mlc (DNA-binding transcriptional repressor Mlc), Escherichia coli

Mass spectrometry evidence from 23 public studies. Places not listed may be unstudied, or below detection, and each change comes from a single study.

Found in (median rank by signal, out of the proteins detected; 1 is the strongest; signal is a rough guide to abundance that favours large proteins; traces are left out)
• cultured cells (Escherichia coli with Escherichia virus T7) | #1400 of 2700 (1 study)
• cultured cells | #1400 of 2300 (16 studies, middle half 1200 to 1600)
• biofilm | #1700 of 2500 (1 study)

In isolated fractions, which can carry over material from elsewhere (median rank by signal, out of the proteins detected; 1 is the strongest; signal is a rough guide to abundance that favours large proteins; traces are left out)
• cultured cells, membrane vesicles, gradient fraction 2 | #160 of 760 (1 study)
• cultured cells, membrane vesicles, gradient fraction 3 | #260 of 1600 (1 study)
• cultured cells, membrane vesicles, gradient fraction 4 | #320 of 2000 (1 study)
• cultured cells, membrane vesicles, gradient fraction 10 | #280 of 1100 (1 study)
• cultured cells, membrane vesicles, gradient fraction 5 | #370 of 2000 (1 study)
• cultured cells, membrane vesicles, gradient fraction 6 | #440 of 2000 (1 study)
• cultured cells, membranes | #530 of 2000 (1 study)
• cultured cells, membrane vesicles, gradient fraction 7 | #560 of 2000 (1 study)

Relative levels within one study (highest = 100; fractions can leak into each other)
• fractions of cultured cells: membrane vesicles, gradient fraction 3 100, membrane vesicles, gradient fraction 4 96, membrane vesicles, gradient fraction 2 88, membrane vesicles, gradient fraction 5 74, down to membrane vesicles 29

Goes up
• Escherichia coli MG1655 cells grown in LB; dnaKJ deletion vs wild type: 2.2× (n=2)
• Escherichia coli MG1655 cells grown in LB; dnaKJ and lon deletion vs wild type: 2.5× (n=2)
• soluble fraction of E. coli delta metC cells grown in minimal medium to stationary phase; Resc4 expression vs natural metC expression: quantified only in Resc4 soluble (n=3)

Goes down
• Escherichia coli W3110 Δrha cells carrying a rhamnose-inducible expression vector, grown in LB; periplasmic hGH production (DsbA signal peptide) vs empty vector: 1.5× (n=3)
• Escherichia coli W3110 Δrha cells carrying a rhamnose-inducible expression vector, grown in LB; periplasmic hGH production (OmpA signal peptide) vs empty vector: 3.1× (n=3)
• Escherichia coli W3110 Δrha cells carrying a rhamnose-inducible expression vector, grown in LB; periplasmic hGH production (PhoA signal peptide) vs empty vector: 2.6× (n=3)
• Escherichia coli ATCC 25922 grown to early stationary phase in Mueller-Hinton broth; nitroxoline-resistant mutant M10 vs wild type: 1.6× (n=4)

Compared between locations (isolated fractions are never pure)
• Escherichia coli K-12 MG1655 cells grown in LB to early stationary phase; Tris/Triton X-100-soluble fraction vs Tris-soluble fraction: quantified only in Triton-soluble (n=3)